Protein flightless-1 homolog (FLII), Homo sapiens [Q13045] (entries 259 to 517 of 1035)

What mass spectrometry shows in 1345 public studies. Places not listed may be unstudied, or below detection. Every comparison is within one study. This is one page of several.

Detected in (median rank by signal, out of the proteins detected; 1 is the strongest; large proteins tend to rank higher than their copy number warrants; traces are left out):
* T cells: #810 of 3700 (7 studies, 590 to 1900)
* pericytes (Homo sapiens with Human immunodeficiency virus 1 with Severe acute respiratory syndrome coronavirus 2): #1100 of 6500 (1 study)
* bronchoalveolar lavage fluid: #760 of 3200 (2 studies, 640 to 870)
* VCaP cells: #1100 of 6300 (2 studies, 960 to 1200)
* MM6 cells: #1000 of 5900 (1 study)
* SUIT-2.028 cells: #560 of 1700 (1 study)
* Calu-3 cells: #1200 of 7400 (2 studies, 1100 to 1200)
* pericytes (Homo sapiens with Severe acute respiratory syndrome coronavirus 2): #1100 of 6500 (1 study)
* lung endothelial cells: #1200 of 8500 (1 study)
* lung microvascular endothelial cells: #910 of 4600 (1 study)
* regulatory T cells: #750 of 3100 (1 study)
* kidney endothelial cells: #1300 of 8500 (1 study)
* lentoid bodies: #1300 of 8700 (1 study)
* cholangiocytes: #1200 of 7500 (1 study)
* SW480 and SW620 cells: #830 of 3700 (1 study)
* NCI-H1975 cells: #1000 of 5500 (2 studies, 850 to 1200)
* HT-29 cells: #1200 of 7500 (5 studies, 320 to 2300)
* HFF-1 cells: #950 of 4700 (4 studies, 850 to 1300)
* nasal epithelium ALI culture: #910 of 4300 (1 study)
* RPTEC/TERT1 cells: #800 of 3300 (2 studies, 760 to 840)
* keratinocytes: #890 of 4100 (6 studies, 680 to 1300)
* HLE-B3 cells: #940 of 4600 (1 study)
* frontal lobe: #760 of 3000 (1 study)
* cardiac fibroblasts: #790 of 3200 (2 studies, 340 to 1200)
* TT cells: #1300 of 8100 (1 study)
* liver spheroids: #1100 of 5900 (1 study)
* UMRC-2 cells: #690 of 2400 (1 study)
* NB4 cells: #980 of 4900 (2 studies, 840 to 1100)
* SeAx cells: #830 of 3500 (1 study)
* brain endothelial cells: #1300 of 8500 (1 study)
* N/TERT-1 keratinocytes: #1200 of 6900 (1 study)
* HCA2 fibroblasts: #630 of 2000 (1 study)
* EGI-1 cells: #1100 of 5800 (1 study)
* endothelial colony forming cells: #1300 of 8300 (1 study)
* proximal tubular epithelial cells: #1100 of 6400 (1 study)
* blood outgrowth endothelial cells: #1300 of 8300 (1 study)
* pelvis: #1100 of 5400 (1 study)
* dermis: #720 of 2500 (2 studies, 340 to 1100)
* gastric cancer cell lines: #1200 of 7500 (1 study)
* cardiac endothelial cells: #1300 of 8400 (1 study)
* nasal epithelium ALI culture (Homo sapiens with Severe acute respiratory syndrome coronavirus 2): #940 of 4300 (1 study)
* RKO cells: #1000 of 5200 (9 studies, middle half 940 to 1000)
* trophectoderm stem cells: #790 of 3000 (1 study)
* HMC3 cells: #1300 of 8100 (2 studies, 720 to 1900)
* liver endothelial cells: #1300 of 8400 (1 study)
* ileum: #860 of 3500 (1 study)
* naive B cells: #830 of 3300 (2 studies, 780 to 880)
* CD3+ T cells: #810 of 3100 (1 study)
* ACH-3P cells: #740 of 2600 (1 study)
* B cells: #780 of 2900 (3 studies, 240 to 1100)
* gastric tumor tissue: #560 of 1500 (1 study)
* Panc-1 cells: #1100 of 5600 (8 studies, middle half 950 to 1200)
* Huh7 cells: #1300 of 7400 (9 studies, middle half 1200 to 2100)
* lung tumor: #1000 of 4700 (5 studies, 340 to 2500)
* interventricular septum: #1100 of 5400 (1 study)
* PLB-985 cells: #1100 of 5900 (1 study)
* limbal epithelial stem cells: #940 of 4100 (1 study)
* LS1034 cells: #1300 of 7900 (1 study)
* astrocytes (Homo sapiens with Severe acute respiratory syndrome coronavirus 2): #1100 of 5600 (1 study)
* pancreatic tumor: #1300 of 7600 (3 studies, 580 to 1500)
* A375 cells: #1100 of 6000 (13 studies, middle half 970 to 1300)
* RCC4 cells: #1200 of 6300 (1 study)
* olfactory neuroepithelial cells: #810 of 2900 (1 study)
* induced regulatory T cells: #880 of 3500 (1 study)
* intestinal organoid monolayers (Homo sapiens with microbial community): #1200 of 6300 (1 study)
* SK-OV-3 cells: #990 of 4400 (4 studies, 700 to 1300)
* MDA-MB-231 cells: #1000 of 4500 (37 studies, middle half 580 to 1200)
* HCT116 cells: #1100 of 5300 (33 studies, middle half 850 to 1500)
* THP-1 cells: #1000 of 4400 (20 studies, middle half 800 to 1500)
* honeycomb cyst airway: #890 of 3500 (1 study)
* colon: #990 of 4400 (7 studies, 530 to 2000)
* skin-derived mast cells: #960 of 4100 (1 study)
* gastric tumor stroma: #600 of 1500 (1 study)
* AML cells: #1200 of 5800 (4 studies, 890 to 2800)
* HPAF-II cells: #800 of 2700 (3 studies, 760 to 1100)
* Jurkat cells: #1200 of 6300 (16 studies, middle half 850 to 1400)
* bone marrow mesenchymal progenitor cells: #900 of 3500 (1 study)
* U2OS cells: #1100 of 5000 (19 studies, middle half 900 to 1600)
* ACHN cells: #900 of 3400 (1 study)
* OE33 cells: #1000 of 4600 (2 studies, 740 to 1300)
* peripheral blood leukocytes: #980 of 4100 (1 study)
* THP-1 cells (Homo sapiens with Mycobacterium marinum): #850 of 3100 (1 study)
* LNCaP cells: #1200 of 6000 (7 studies, 620 to 2000)
* carotid atherosclerotic plaque: #850 of 3000 (2 studies, 680 to 1000)
* astrocytes (Homo sapiens with Human immunodeficiency virus 1 with Severe acute respiratory syndrome coronavirus 2): #1200 of 5600 (1 study)
* medulloblastoma tumor: #1400 of 8300 (1 study)
* DKFZ-BT66 cells: #1200 of 5700 (1 study)
* 92-1 cells: #840 of 2900 (1 study)
* iPSC-derived endothelial cells: #1300 of 6700 (1 study)
* monocyte-derived macrophages: #970 of 3900 (10 studies, middle half 570 to 1000)
* embryoid bodies: #1300 of 7200 (1 study)
* iPSC-derived cardiac cells: #1300 of 6800 (1 study)
* leukemic stem/progenitor cells: #1400 of 7800 (1 study)
* bone marrow mesenchymal stromal cells: #1100 of 4800 (2 studies, 570 to 1600)
* BLM cells: #1400 of 7700 (1 study)
* OVCAR-8 cells: #1200 of 6000 (3 studies, 500 to 1400)
* T-ALL cells: #1400 of 7500 (1 study)
* H1792 cells: #840 of 2900 (1 study)
* DU145 cells: #1200 of 6200 (2 studies, 1000 to 1500)
* umbilical vein endothelial cells: #1000 of 4100 (6 studies, 900 to 1100)
* white matter: #1300 of 6900 (1 study)
* colon mucosa: #970 of 3700 (4 studies, 620 to 1200)
* placental villi (Homo sapiens with Zika virus): #900 of 3200 (1 study)
* SW1463 cells: #1500 of 8600 (1 study)
* skin organoid epidermis: #1300 of 7100 (1 study)
* OPM-2 cells: #1400 of 8100 (1 study)
* GSC456 glioblastoma stem cells: #1300 of 7000 (1 study)
* iPSC-derived macrophages: #1100 of 4500 (4 studies, 690 to 1100)
* HEL92.1.7 cells: #1200 of 5800 (1 study)
* SK-MEL-147 cells: #1400 of 8000 (1 study)
* MM.1S cells: #1200 of 5600 (8 studies, middle half 980 to 1300)
* colorectal cancer organoids: #1300 of 6200 (3 studies, 680 to 1300)
* heart left ventricle: #1200 of 5500 (3 studies, 1100 to 1500)
* astrocytes: #1000 of 4000 (3 studies, 800 to 1100)
* ME-1 cells: #1200 of 5800 (1 study)
* U937 cells: #1200 of 5400 (6 studies, 420 to 2500)
* C-28/I2 cells: #1000 of 3800 (1 study)
* neuroepithelial stem cells: #930 of 3200 (1 study)
* pancreatic tumor epithelium: #920 of 3200 (1 study)
* epithelial cells: #880 of 2900 (1 study)
* Huh7 cells (Homo sapiens with Severe acute respiratory syndrome coronavirus 2): #1300 of 5900 (2 studies, 1200 to 1300)
* bone marrow leukemic blasts: #760 of 2200 (1 study)
* MelJuSo cells: #1200 of 5000 (2 studies, 380 to 2000)
* DAOY cells: #1300 of 5900 (2 studies, 1200 to 1300)
* NCI-H838 cells: #920 of 3100 (1 study)
* U251 cells: #1200 of 5400 (3 studies, 810 to 1500)
* AC16 cells: #1300 of 6500 (2 studies, 1300 to 1400)
* amnion: #760 of 2100 (1 study)
* jejunal enterocytes: #1300 of 6200 (1 study)
* kidney cortex: #920 of 3100 (3 studies, 480 to 1600)
* T24 cells: #1100 of 4400 (4 studies, 500 to 1600)
* iPSC-derived cardioids: #1100 of 4600 (1 study)
* coronary artery endothelial cells: #1000 of 3900 (4 studies, 680 to 1500)
* dermal fibroblasts: #1300 of 5700 (9 studies, middle half 800 to 2100)
* PC-3 cells: #1300 of 6400 (9 studies, middle half 810 to 1500)
* lung: #950 of 3200 (8 studies, middle half 910 to 1100)
* RD cells: #1500 of 7700 (2 studies, 1300 to 1700)
* acute myeloid leukemia cells: #1100 of 4300 (1 study)
* sonicate fluid: #880 of 2700 (1 study)
* esophagus: #890 of 2800 (6 studies, 420 to 1300)
* Huh7 cells (Homo sapiens with MERS coronavirus): #1400 of 6900 (1 study)
* tumor pericytes: #1300 of 5600 (1 study)
* KM12C cells: #1400 of 6800 (1 study)
* HPAC cells: #830 of 2400 (3 studies, 420 to 970)
* BJ fibroblasts: #850 of 2500 (1 study)
* PC-3 and PC-3M cells: #870 of 2600 (1 study)
* sputum: #800 of 2200 (2 studies, 710 to 890)
* glioblastoma stem cells: #1000 of 3400 (1 study)
* iris: #900 of 2800 (1 study)
* mammary xenograft tumor (Homo sapiens with Mus musculus): #1500 of 8100 (1 study)
* SCC61 cells: #980 of 3300 (1 study)
* H1299 cells: #1500 of 7300 (3 studies, 890 to 1500)
* pancreatic β-like cell spheroids: #830 of 2400 (1 study)
* pancreatic islets: #1200 of 4700 (3 studies, 460 to 1200)
* KGN cells: #1100 of 4100 (3 studies, 680 to 1100)
* meibomian gland carcinoma cells: #1100 of 3800 (1 study)
* podocytes: #890 of 2700 (2 studies, 720 to 1000)
* SUM159PT cells: #1300 of 5600 (5 studies, 440 to 2300)
* foreskin fibroblasts: #940 of 3000 (3 studies, 250 to 1100)
* thoracic aorta: #1400 of 6800 (1 study)
* stem cell-derived cerebral organoids: #1300 of 5600 (1 study)
* HaCaT cells: #1100 of 3900 (7 studies, 520 to 1300)
* MV4-11 cells: #1400 of 6300 (6 studies, 870 to 2300)
* RERF-LC-KJ cells: #990 of 3300 (1 study)
* coronary artery smooth muscle cells: #1000 of 3600 (2 studies, 910 to 1200)
* HFF cells infected with parasites (Toxoplasma gondii with Homo sapiens): #1100 of 4000 (1 study)
* SEM cells: #1600 of 8100 (1 study)
* carotid artery: #810 of 2200 (1 study)
* triple-negative breast cancer cells: #830 of 2300 (1 study)
* Flp-In T-REx 293 cells: #1600 of 8300 (1 study)
* mobilized peripheral blood CD34+ cells: #1600 of 8300 (1 study)
* LOUCY cells: #1100 of 3600 (1 study)
* Huh1 cells: #1400 of 5900 (2 studies, 760 to 1900)
* MOLT-16 cells: #1000 of 3400 (1 study)
* NCI-H1650 cells: #1000 of 3300 (1 study)
* breast tumor: #1100 of 4100 (7 studies, 920 to 1700)
* placental villi: #1000 of 3200 (1 study)
* HL-60 cells: #1100 of 3800 (5 studies, 790 to 1700)
* JeKo-1 cells: #1300 of 5500 (1 study)
* MFM223 and MDA-MB-231 cells: #1500 of 6900 (1 study)
* MCF10A cells: #1300 of 5600 (9 studies, middle half 1100 to 1500)
* NCI-H292 cells: #800 of 2000 (1 study)
* exocrine pancreas: #1400 of 5800 (2 studies, 1200 to 1500)
* granulosa cells: #1100 of 4000 (4 studies, 850 to 1400)
* pancreatic duct-like organoids: #1300 of 5200 (2 studies, 1000 to 1500)
* SGBS preadipocytes: #920 of 2600 (1 study)
* colon goblet cells: #1500 of 6800 (1 study)
* induced pluripotent stem cells: #1500 of 7000 (18 studies, middle half 1400 to 2000)
* CD8+ T cells: #880 of 2400 (4 studies, 740 to 910)
* pancreas: #1300 of 5400 (4 studies, 890 to 1800)
* Hs 766T cells: #890 of 2400 (2 studies, 740 to 1000)
* SET-2 cells: #1400 of 5900 (1 study)
* WM-266-4 cells: #900 of 2500 (1 study)
* DLD-1 cells: #1100 of 3800 (9 studies, middle half 920 to 1300)
* AGS cells: #1300 of 5300 (3 studies, 1200 to 1700)
* NCI-H23 cells: #1400 of 5400 (2 studies, 990 to 1700)
* 293T cells: #1300 of 5400 (2 studies, 1100 to 1600)
* embryonic stem cells: #1500 of 7100 (6 studies, 770 to 2500)
* Kasumi-1 cells: #1300 of 5000 (2 studies, 1200 to 1400)
* colorectal tumor: #1200 of 4000 (5 studies, 870 to 1600)
* ovarian carcinoma: #1200 of 4400 (1 study)
* alveolar type 2 epithelial cells: #940 of 2600 (1 study)
* H441 cells: #1600 of 7600 (3 studies, 1500 to 1800)
* jejunal enteroids: #1500 of 6700 (1 study)
* MEG-01 cells: #1600 of 7300 (2 studies, 1400 to 1800)
* ovarian tumor: #1600 of 7300 (3 studies, 1100 to 2600)
* DKFZ-BT40 cells: #1400 of 5600 (1 study)
* OVCAR-3 cells: #1700 of 8700 (2 studies, 1300 to 2200)
* SW620 cells: #1500 of 6500 (5 studies, 1100 to 2100)
* sperm: #1200 of 4000 (7 studies, 320 to 2700)
* MCF-7 cells: #1300 of 4600 (31 studies, middle half 910 to 1800)
* MO3.13 cells: #920 of 2400 (2 studies, 750 to 1100)
* bone marrow: #1200 of 3800 (2 studies, 660 to 1700)
* iPSC-derived microglia: #1300 of 4800 (4 studies, 260 to 1300)
* jejunal mucosa: #1500 of 6400 (1 study)
* small airway: #960 of 2600 (1 study)
* trophoblast stem cells: #1400 of 5200 (2 studies, 750 to 2000)
* LP-1 cells: #1700 of 8100 (1 study)
* medulloblastoma: #1700 of 7700 (2 studies, 1400 to 1900)
* air-liquid interface bronchial epithelial cultures (Homo sapiens with Rhinovirus C): #830 of 1900 (1 study)
* iPSC-derived cardiomyocytes: #1500 of 6000 (7 studies, 1100 to 2300)
* infrarenal aorta: #920 of 2300 (1 study)
* NT2-D1 cells: #1300 of 4800 (1 study)
* Caco-2 cells (Homo sapiens with Severe acute respiratory syndrome coronavirus 2): #1400 of 5100 (4 studies, 1200 to 2100)
* melanoma: #1600 of 7300 (3 studies, 890 to 2400)
* 1411H cells: #870 of 2100 (1 study)
* T47D cells: #1200 of 4300 (8 studies, middle half 930 to 1500)
* LS174T cells: #1300 of 4700 (2 studies, 1300 to 1400)
* cytotrophoblast progenitor cells: #1000 of 2900 (1 study)
* diffuse intrinsic pontine glioma cells: #1200 of 3800 (1 study)
* H4 neuroglioma cells: #1100 of 3500 (1 study)
* midbrain organoids: #1500 of 6300 (1 study)
* urinary bladder: #1300 of 4600 (1 study)
* A375R cells: #1500 of 5600 (1 study)
* HSMM-C3 cells: #1200 of 4100 (1 study)
* HFF-1 cells (Homo sapiens with Monkeypox virus): #1100 of 3000 (1 study)
* EA.hy926 cells: #1700 of 7900 (2 studies, 1100 to 2400)
* KM12SM cells: #1600 of 6700 (1 study)
* ECRF24 cells: #1100 of 3300 (1 study)
* WPMY-1 cells: #1100 of 3100 (1 study)
* skin: #1200 of 3400 (10 studies, middle half 950 to 1300)
* SW480 cells: #1600 of 6700 (8 studies, middle half 950 to 1700)
* breast: #1000 of 2600 (5 studies, 590 to 1800)
* SH-SY5Y cells: #1800 of 8000 (10 studies, middle half 1200 to 2400)
* MOLM-13 cells: #1400 of 4800 (4 studies, 760 to 1600)
* ChiPS4 cells: #1200 of 3900 (1 study)
* leukocytes: #590 of 880 (1 study)
* microglia: #1700 of 7200 (1 study)
* OCI-AML3 cells: #1400 of 5100 (2 studies, 990 to 1800)
* thrombus: #840 of 1800 (2 studies, 560 to 1100)
* SUIT-2 cells: #960 of 2300 (2 studies, 800 to 1100)
* iPSC-derived myoblasts: #1500 of 5700 (1 study)
* colon organoids: #1200 of 3300 (3 studies, 380 to 1700)
* pancreatic ductal adenocarcinoma xenograft (Homo sapiens with Mus musculus): #1100 of 2800 (1 study)
* oral squamous cell carcinoma: #1400 of 4600 (1 study)
* 143B cells: #1400 of 4500 (1 study)
* 786-O cells: #880 of 1900 (2 studies, 820 to 930)
* OV81.2 cells: #1700 of 7200 (1 study)
* LX-2 cells: #1700 of 7300 (2 studies, 920 to 2500)